**Cavia porcellus PGM1 – Uncharacterized protein**

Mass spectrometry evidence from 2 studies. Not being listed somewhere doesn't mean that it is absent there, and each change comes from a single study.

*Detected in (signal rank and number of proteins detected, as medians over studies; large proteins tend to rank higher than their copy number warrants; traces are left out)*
• retina — #170 of 6600 (1 study)
• choroid — #260 of 6700 (1 study)
• sclera — #290 of 6100 (1 study)
• cochlea — #270 of 1300 (1 study)

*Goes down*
• retina of postnatal day 14 guinea pigs | albino vs pigmented guinea pigs, both hyperopic | 1.3-fold